## C4B63_127g35 Putative peptidase in Trypanosoma cruzi

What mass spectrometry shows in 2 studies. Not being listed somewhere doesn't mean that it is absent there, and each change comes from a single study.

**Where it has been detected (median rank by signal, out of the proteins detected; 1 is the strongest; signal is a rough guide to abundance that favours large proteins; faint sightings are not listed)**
cultured cells: #600 of 3200 (1 study)
cultured cells (Trypanosoma cruzi with Rattus norvegicus): #1100 of 3100 (1 study)

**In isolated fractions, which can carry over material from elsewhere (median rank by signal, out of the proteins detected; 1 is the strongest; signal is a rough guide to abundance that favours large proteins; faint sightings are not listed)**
cultured cells, soluble fraction: #460 of 2000 (1 study)

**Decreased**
Trypanosoma cruzi Sylvio X10 metacyclic trypomastigotes purified from culture vs Trypanosoma cruzi Sylvio X10 epimastigotes from axenic culture | metacyclic trypomastigotes vs epimastigotes | 2.1× (n=4)
Trypanosoma cruzi Sylvio X10 amastigotes purified from infected H9-C2 cardiomyocyte cultures vs Trypanosoma cruzi Sylvio X10 epimastigotes from axenic culture | amastigotes vs epimastigotes | 1.9× (n=4)
Trypanosoma cruzi Sylvio X10 cell culture-derived trypomastigotes from infected H9-C2 cardiomyocyte cultures vs Trypanosoma cruzi Sylvio X10 epimastigotes from axenic culture | cell-derived trypomastigotes vs epimastigotes | 1.4× (n=4)